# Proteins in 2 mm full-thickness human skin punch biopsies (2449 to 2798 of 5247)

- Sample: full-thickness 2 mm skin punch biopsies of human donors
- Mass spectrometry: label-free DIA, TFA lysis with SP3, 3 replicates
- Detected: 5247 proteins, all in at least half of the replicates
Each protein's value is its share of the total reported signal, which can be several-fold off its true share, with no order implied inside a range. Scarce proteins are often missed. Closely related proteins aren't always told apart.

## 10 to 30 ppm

| gene name | protein |
| --- | --- |
| ABCC1 | Multidrug resistance-associated protein 1 |
| ABHD12 | Lysophosphatidylserine lipase ABHD12 |
| ABR | Active breakpoint cluster region-related protein |
| ACADM | Medium-chain specific acyl-CoA dehydrogenase, mitochondrial |
| ACIN1 | Apoptotic chromatin condensation inducer in the nucleus |
| ACTR10 | Actin-related protein 10 |
| ACYP1 | Acylphosphatase-1 |
| ADAM10 | Disintegrin and metalloproteinase domain-containing protein 10 |
| ADPRS | ADP-ribosylhydrolase ARH3 |
| ADSL | Adenylosuccinate lyase |
| AGL | Glycogen debranching enzyme |
| AGO2 | Protein argonaute-2 |
| AHCYL2 | Adenosylhomocysteinase 3 |
| AHSA1 | Activator of 90 kDa heat shock protein ATPase homolog 1 |
| AIMP2 | Aminoacyl tRNA synthase complex-interacting multifunctional protein 2 |
| ALCAM | CD166 antigen |
| ANKRD35 | Ankyrin repeat domain-containing protein 35 |
| APP | Amyloid-beta precursor protein |
| APPL2 | DCC-interacting protein 13-beta |
| AQP1 | Aquaporin-1 |
| AQP3 | Aquaporin-3 |
| AQP5 | Aquaporin-5 |
| ARFGAP2 | ADP-ribosylation factor GTPase-activating protein 2 |
| ARFGEF2 | Brefeldin A-inhibited guanine nucleotide-exchange protein 2 |
| ARFIP1 | Arfaptin-1 |
| ARGLU1 | Arginine and glutamate-rich protein 1 |
| ARHGEF5 | Rho guanine nucleotide exchange factor 5 |
| ARRB1 | Beta-arrestin-1 |
| ATE1 | Arginyl-tRNA--protein transferase 1 |
| ATL2 | Atlastin-2 |
| ATP6V0D1 | V-type proton ATPase subunit d 1 |
| ATP6V1F | V-type proton ATPase subunit F |
| B3GLCT | Beta-1,3-glucosyltransferase |
| BAG6 | Large proline-rich protein BAG6 |
| BNIP3L | BCL2/adenovirus E1B 19 kDa protein-interacting protein 3-like |
| BPNT1 | 3'(2'),5'-bisphosphate nucleotidase 1 |
| BPNT2 | Golgi-resident adenosine 3',5'-bisphosphate 3'-phosphatase |
| BRIX1 | Ribosome biogenesis protein BRX1 homolog |
| C12orf57 | Protein C10 |
| C1RL | Complement C1r subcomponent-like protein |
| C4A | Complement C4-A |
| C7 | Complement component C7 |
| CA12 | Carbonic anhydrase 12 |
| CAMSAP3 | Calmodulin-regulated spectrin-associated protein 3 |
| CAPN7 | Calpain-7 |
| CAV2 | Caveolin-2 |
| CBR4 | 3-oxoacyl-[acyl-carrier-protein] reductase |
| CCDC47 | PAT complex subunit CCDC47 |
| CD1A | T-cell surface glycoprotein CD1a |
| CD55 | Complement decay-accelerating factor |
| CD63 | CD63 antigen |
| CDIPT | CDP-diacylglycerol--inositol 3-phosphatidyltransferase |
| CDK5RAP3 | CDK5 regulatory subunit-associated protein 3 |
| CEBPZ | CCAAT/enhancer-binding protein zeta |
| CETN2 | Centrin-2 |
| CHL1 | Neural cell adhesion molecule L1-like protein |
| CISD2 | CDGSH iron-sulfur domain-containing protein 2 |
| CLNS1A | Methylosome subunit pICln |
| CMAS | N-acylneuraminate cytidylyltransferase |
| CNOT2 | CCR4-NOT transcription complex subunit 2 |
| CNPY2 | Protein canopy homolog 2 |
| COASY | Bifunctional coenzyme A synthase |
| COL4A2 | Collagen alpha-2(IV) chain |
| COLEC12 | Collectin-12 |
| COLGALT1 | Procollagen galactosyltransferase 1 |
| COPS5 | COP9 signalosome complex subunit 5 |
| COPS7B | COP9 signalosome complex subunit 7b |
| COQ3 | Ubiquinone biosynthesis O-methyltransferase, mitochondrial |
| COX7A2L | Cytochrome c oxidase subunit 7A2-like, mitochondrial |
| CPM | Carboxypeptidase M |
| CPOX | Oxygen-dependent coproporphyrinogen-III oxidase, mitochondrial |
| CPSF2 | Cleavage and polyadenylation specificity factor subunit 2 |
| CPT1A | Carnitine O-palmitoyltransferase 1, liver isoform |
| CPZ | Carboxypeptidase Z |
| CRYM | Ketimine reductase mu-crystallin |
| CSNK2A1 | Casein kinase II subunit alpha |
| CTCF | Transcriptional repressor CTCF |
| CTDP1 | RNA polymerase II subunit A C-terminal domain phosphatase |
| CUL1 | Cullin-1 |
| CUL4B | Cullin-4B |
| CWF19L1 | CWF19-like protein 1 |
| CYB5R2 | NADH-cytochrome b5 reductase 2 |
| DAAM1 | Disheveled-associated activator of morphogenesis 1 |
| DBN1 | Drebrin |
| DCTN4 | Dynactin subunit 4 |
| DDAH1 | N(G),N(G)-dimethylarginine dimethylaminohydrolase 1 |
| DDRGK1 | DDRGK domain-containing protein 1 |
| DDX21 | Nucleolar RNA helicase 2 |
| DDX42 | ATP-dependent RNA helicase DDX42 |
| DENND4C | DENN domain-containing protein 4C |
| DERA | Deoxyribose-phosphate aldolase |
| DFFA | DNA fragmentation factor subunit alpha |
| DHX38 | Pre-mRNA-splicing factor ATP-dependent RNA helicase PRP16 |
| DLGAP4 | Disks large-associated protein 4 |
| DNAJB11 | DnaJ homolog subfamily B member 11 |
| DNAJC11 | DnaJ homolog subfamily C member 11 |
| DPP3 | Dipeptidyl peptidase 3 |
| DPP4 | Dipeptidyl peptidase 4 |
| DUSP23 | Dual specificity protein phosphatase 23 |
| DYNLT1 | Dynein light chain Tctex-type 1 |
| EBP | 3-beta-hydroxysteroid-Delta(8),Delta(7)-isomerase |
| EDC3 | Enhancer of mRNA-decapping protein 3 |
| EIF2B1 | Translation initiation factor eIF2B subunit alpha |
| ELMOD2 | ELMO domain-containing protein 2 |
| ENY2 | Transcription and mRNA export factor ENY2 |
| EPS15L1 | Epidermal growth factor receptor substrate 15-like 1 |
| EPS8L1 | Epidermal growth factor receptor kinase substrate 8-like protein 1 |
| ERBIN | Erbin |
| ESRP1 | Epithelial splicing regulatory protein 1 |
| ESYT2 | Extended synaptotagmin-2 |
| EXOC7 | Exocyst complex component 7 |
| FAH | Fumarylacetoacetase |
| FAM114A1 | Protein NOXP20 |
| FAM83G | Protein FAM83G |
| FARSA | Phenylalanine--tRNA ligase alpha subunit |
| FBLN7 | Fibulin-7 |
| FCGRT | IgG receptor FcRn large subunit p51 |
| FECH | Ferrochelatase, mitochondrial |
| FERMT1 | Fermitin family homolog 1 |
| FKBP15 | FK506-binding protein 15 |
| FRRS1 | Ferric-chelate reductase 1 |
| GATAD2A | Transcriptional repressor p66-alpha |
| GGT5 | Glutathione hydrolase 5 proenzyme |
| GIPC1 | PDZ domain-containing protein GIPC1 |
| GIPC2 | PDZ domain-containing protein GIPC2 |
| GIT2 | ARF GTPase-activating protein GIT2 |
| GLYR1 | Cytokine-like nuclear factor N-PAC |
| GMFG | Glia maturation factor gamma |
| GNL1 | Guanine nucleotide-binding protein-like 1 |
| GNL3 | Guanine nucleotide-binding protein-like 3 |
| GRK2 | Beta-adrenergic receptor kinase 1 |
| GSK3B | Glycogen synthase kinase-3 beta |
| GSTA4 | Glutathione S-transferase A4 |
| GTF2F2 | General transcription factor IIF subunit 2 |
| GUSB | Beta-glucuronidase |
| HDAC2 | Histone deacetylase 2 |
| HDHD2 | Haloacid dehalogenase-like hydrolase domain-containing protein 2 |
| HEATR3 | HEAT repeat-containing protein 3 |
| HEXA | Beta-hexosaminidase subunit alpha |
| HGH1 | Protein HGH1 homolog |
| HLA-DQA1 | HLA class II histocompatibility antigen, DQ alpha 1 chain |
| HMBS | Porphobilinogen deaminase |
| HMGB2 | High mobility group protein B2 |
| HNMT | Histamine N-methyltransferase |
| HPCAL1 | Hippocalcin-like protein 1 |
| HSPH1 | Heat shock protein 105 kDa |
| HTT | Huntingtin |
| IAH1 | Isoamyl acetate-hydrolyzing esterase 1 homolog |
| IBA57 | Iron-sulfur cluster assembly factor IBA57, mitochondrial |
| IDH3B | Isocitrate dehydrogenase [NAD] subunit beta, mitochondrial |
| IGHV5-51 | Immunoglobulin heavy variable 5-51 |
| ILVBL | 2-hydroxyacyl-CoA lyase 2 |
| IPO7 | Importin-7 |
| IRF6 | Interferon regulatory factor 6 |
| IRGQ | Immunity-related GTPase family Q protein |
| KANK2 | KN motif and ankyrin repeat domain-containing protein 2 |
| KIF13B | Kinesin-like protein KIF13B |
| KPNA3 | Importin subunit alpha-4 |
| KPRP | Keratinocyte proline-rich protein |
| KRT23 | Keratin, type I cytoskeletal 23 |
| L1CAM | Neural cell adhesion molecule L1 |
| LAMTOR2 | Ragulator complex protein LAMTOR2 |
| LILRB5 | Leukocyte immunoglobulin-like receptor subfamily B member 5 |
| LMF2 | Lipase maturation factor 2 |
| LRRC59 | Leucine-rich repeat-containing protein 59 |
| LSM2 | U6 snRNA-associated Sm-like protein LSm2 |
| LSM7 | U6 snRNA-associated Sm-like protein LSm7 |
| LSS | Lanosterol synthase |
| LTBP1 | Latent-transforming growth factor beta-binding protein 1 |
| LYPLAL1 | Lysophospholipase-like protein 1 |
| MAGED2 | Melanoma-associated antigen D2 |
| MAP2K4 | Dual specificity mitogen-activated protein kinase kinase 4 |
| MAP7D1 | MAP7 domain-containing protein 1 |
| MATN4 | Matrilin-4 |
| MAVS | Mitochondrial antiviral-signaling protein |
| ME2 | NAD-dependent malic enzyme, mitochondrial |
| MFN2 | Mitofusin-2 |
| MINDY3 | Ubiquitin carboxyl-terminal hydrolase MINDY-3 |
| MOGS | Mannosyl-oligosaccharide glucosidase |
| MPG | DNA-3-methyladenine glycosylase |
| MPP7 | MAGUK p55 subfamily member 7 |
| MROH1 | Maestro heat-like repeat-containing protein family member 1 |
| MRPL12 | Large ribosomal subunit protein bL12m |
| MRPL22 | Large ribosomal subunit protein uL22m |
| MRPL58 | Large ribosomal subunit protein mL62 |
| MRPS9 | Small ribosomal subunit protein uS9m |
| MRTO4 | mRNA turnover protein 4 homolog |
| MSRA | Mitochondrial peptide methionine sulfoxide reductase |
| MT-ND4 | NADH-ubiquinone oxidoreductase chain 4 |
| MTM1 | Myotubularin |
| MVB12A | Multivesicular body subunit 12A |
| MYG1 | MYG1 exonuclease |
| NAA10 | N-alpha-acetyltransferase 10 |
| NAA15 | N-alpha-acetyltransferase 15, NatA auxiliary subunit |
| NAA50 | N-alpha-acetyltransferase 50 |
| NADK2 | NAD kinase 2, mitochondrial |
| NAGLU | Alpha-N-acetylglucosaminidase |
| NCK1 | SH2/SH3 adapter protein NCK1 |
| NDUFB4 | NADH dehydrogenase [ubiquinone] 1 beta subcomplex subunit 4 |
| NDUFB9 | NADH dehydrogenase [ubiquinone] 1 beta subcomplex subunit 9 |
| NECTIN4 | Nectin-4 |
| NELFA | Negative elongation factor A |
| NELFCD | Negative elongation factor C/D |
| NOC2L | Nucleolar complex protein 2 homolog |
| NOLC1 | Nucleolar and coiled-body phosphoprotein 1 |
| NOP10 | H/ACA ribonucleoprotein complex subunit 3 |
| NPC1 | NPC intracellular cholesterol transporter 1 |
| NT5C | 5'(3')-deoxyribonucleotidase, cytosolic type |
| NUDT19 | Acyl-coenzyme A diphosphatase NUDT19 |
| NXN | Nucleoredoxin |
| OCIAD2 | OCIA domain-containing protein 2 |
| OGFR | Opioid growth factor receptor |
| OPA1 | Dynamin-like GTPase OPA1, mitochondrial |
| P3H1 | Prolyl 3-hydroxylase 1 |
| P4HA1 | Prolyl 4-hydroxylase subunit alpha-1 |
| PAM16 | Mitochondrial import inner membrane translocase subunit TIM16 |
| PCM1 | Pericentriolar material 1 protein |
| PDHX | Pyruvate dehydrogenase protein X component, mitochondrial |
| PDLIM3 | PDZ and LIM domain protein 3 |
| PDXDC1 | Pyridoxal-dependent decarboxylase domain-containing protein 1 |
| PFDN1 | Prefoldin subunit 1 |
| PGLYRP2 | N-acetylmuramoyl-L-alanine amidase |
| PLBD1 | Phospholipase B-like 1 |
| PLCD1 | 1-phosphatidylinositol 4,5-bisphosphate phosphodiesterase delta-1 |
| PLPBP | Pyridoxal phosphate homeostasis protein |
| PLXDC2 | Plexin domain-containing protein 2 |
| PNKP | Bifunctional polynucleotide phosphatase/kinase |
| PNP | Purine nucleoside phosphorylase |
| POGLUT3 | Protein O-glucosyltransferase 3 |
| POLR2F | DNA-directed RNA polymerases I, II, and III subunit RPABC2 |
| PPFIBP1 | Liprin-beta-1 |
| PPM1A | Protein phosphatase 1A |
| PPP1R14B | Protein phosphatase 1 regulatory subunit 14B |
| PPP4C | Serine/threonine-protein phosphatase 4 catalytic subunit |
| PPT1 | Palmitoyl-protein thioesterase 1 |
| PROCR | Endothelial protein C receptor |
| PRPF38B | Pre-mRNA-splicing factor 38B |
| PRPS1 | Ribose-phosphate pyrophosphokinase 1 |
| PTGR3 | Prostaglandin reductase 3 |
| PTK2 | Focal adhesion kinase 1 |
| PTMS | Parathymosin |
| PTPN23 | Tyrosine-protein phosphatase non-receptor type 23 |
| PYCR3 | Pyrroline-5-carboxylate reductase 3 |
| QTRT1 | Queuine tRNA-ribosyltransferase catalytic subunit 1 |
| RABEP2 | Rab GTPase-binding effector protein 2 |
| RABGEF1 | Rab5 GDP/GTP exchange factor |
| RBBP5 | Retinoblastoma-binding protein 5 |
| RBM12B | RNA-binding protein 12B |
| RBM15 | RNA-binding protein 15 |
| RBM17 | Splicing factor 45 |
| RBM6 | RNA-binding protein 6 |
| RBMS1 | RNA-binding motif, single-stranded-interacting protein 1 |
| RCC1 | Regulator of chromosome condensation |
| RDH12 | Retinol dehydrogenase 12 |
| RER1 | Protein RER1 |
| RHEB | GTP-binding protein Rheb |
| RIC8A | Chaperone Ric-8A |
| RNF20 | E3 ubiquitin-protein ligase BRE1A |
| RP2 | Protein XRP2 |
| RPE | Ribulose-phosphate 3-epimerase |
| RPL26L1 | Ribosomal protein uL24-like |
| RRAGA | Ras-related GTP-binding protein A |
| RRAGC | Ras-related GTP-binding protein C |
| RRS1 | Ribosome biogenesis regulatory protein homolog |
| RXRA | Retinoic acid receptor RXR-alpha |
| SAFB2 | Scaffold attachment factor B2 |
| SAMM50 | Sorting and assembly machinery component 50 homolog |
| SART3 | Spliceosome associated factor 3, U4/U6 recycling protein |
| SCAMP3 | Secretory carrier-associated membrane protein 3 |
| SCCPDH | Saccharopine dehydrogenase-like oxidoreductase |
| SCPEP1 | Retinoid-inducible serine carboxypeptidase |
| SCRIB | Protein scribble homolog |
| SCRN1 | Secernin-1 |
| SEC11A | Signal peptidase complex catalytic subunit SEC11A |
| SEC23B | Protein transport protein Sec23B |
| SEC24C | Protein transport protein Sec24C |
| SEC62 | Translocation protein SEC62 |
| SELENOP | Selenoprotein P |
| SEPHS1 | Selenide, water dikinase 1 |
| SEPTIN4 | Septin-4 |
| SERPINA5 | Plasma serine protease inhibitor |
| SERPINA7 | Thyroxine-binding globulin |
| SFRP1 | Secreted frizzled-related protein 1 |
| SHMT1 | Serine hydroxymethyltransferase, cytosolic |
| SLC25A13 | Electrogenic aspartate/glutamate antiporter SLC25A13, mitochondrial |
| SLC35A4 | SLC35A4 upstream open reading frame protein |
| SLC44A2 | Choline transporter-like protein 2 |
| SMAP1 | Stromal membrane-associated protein 1 |
| SNRNP40 | U5 small nuclear ribonucleoprotein 40 kDa protein |
| SNX18 | Sorting nexin-18 |
| SP3 | Transcription factor Sp3 |
| SPINT1 | Kunitz-type protease inhibitor 1 |
| SRP54 | Signal recognition particle subunit SRP54 |
| SRRM1 | Serine/arginine repetitive matrix protein 1 |
| SRRT | Serrate RNA effector molecule homolog |
| STAM | Signal transducing adapter molecule 1 |
| STARD5 | StAR-related lipid transfer protein 5 |
| STIM1 | Stromal interaction molecule 1 |
| STING1 | Stimulator of interferon genes protein |
| STT3B | Dolichyl-diphosphooligosaccharide--protein glycosyltransferase subunit STT3B |
| STX18 | Syntaxin-18 |
| STXBP2 | Syntaxin-binding protein 2 |
| SUMF2 | Inactive C-alpha-formylglycine-generating enzyme 2 |
| SURF1 | Surfeit locus protein 1 |
| SUSD2 | Sushi domain-containing protein 2 |
| SYK | Tyrosine-protein kinase SYK |
| SYNE3 | Nesprin-3 |
| SYTL1 | Synaptotagmin-like protein 1 |
| TAP2 | Antigen peptide transporter 2 |
| TBC1D15 | TBC1 domain family member 15 |
| TBC1D9B | TBC1 domain family member 9B |
| TBL1XR1 | F-box-like/WD repeat-containing protein TBL1XR1 |
| TBL2 | Transducin beta-like protein 2 |
| TCEA1 | Transcription elongation factor A protein 1 |
| TCOF1 | Treacle protein |
| THYN1 | Thymocyte nuclear protein 1 |
| TIMM44 | Mitochondrial import inner membrane translocase subunit TIM44 |
| TKFC | Triokinase/FMN cyclase |
| TM9SF2 | Transmembrane 9 superfamily member 2 |
| TM9SF3 | Transmembrane 9 superfamily member 3 |
| TM9SF4 | Transmembrane 9 superfamily member 4 |
| TMEM134 | Transmembrane protein 134 |
| TP63 | Tumor protein 63 |
| TRIM16 | Tripartite motif-containing protein 16 |
| TRIM3 | Tripartite motif-containing protein 3 |
| TSFM | Elongation factor Ts, mitochondrial |
| TTC27 | Tetratricopeptide repeat protein 27 |
| TUBAL3 | Tubulin alpha chain-like 3 |
| TUBGCP3 | Gamma-tubulin complex component 3 |
| UBE4A | Ubiquitin conjugation factor E4 A |
| UBQLN1 | Ubiquilin-1 |
| USP15 | Ubiquitin carboxyl-terminal hydrolase 15 |
| USP39 | Ubiquitin carboxyl-terminal hydrolase 39 |
| UTP3 | Something about silencing protein 10 |
| VAMP3 | Vesicle-associated membrane protein 3 |
| VANGL2 | Vang-like protein 2 |
| VPS26B | Vacuolar protein sorting-associated protein 26B |
| VPS35L | VPS35 endosomal protein-sorting factor-like |
| VPS36 | Vacuolar protein-sorting-associated protein 36 |
| WASHC2A | WASH complex subunit 2A |
| WASHC3 | WASH complex subunit 3 |
| WASHC4 | WASH complex subunit 4 |
| WASHC5 | WASH complex subunit 5 |
| WBP11 | WW domain-binding protein 11 |
| WNK1 | Serine/threonine-protein kinase WNK1 |
| XRN1 | 5'-3' exoribonuclease 1 |
| YKT6 | Synaptobrevin homolog YKT6 |
| ZPR1 | Zinc finger protein ZPR1 |
| ZRANB2 | Zinc finger Ran-binding domain-containing protein 2 |
| ZW10 | Centromere/kinetochore protein zw10 homolog |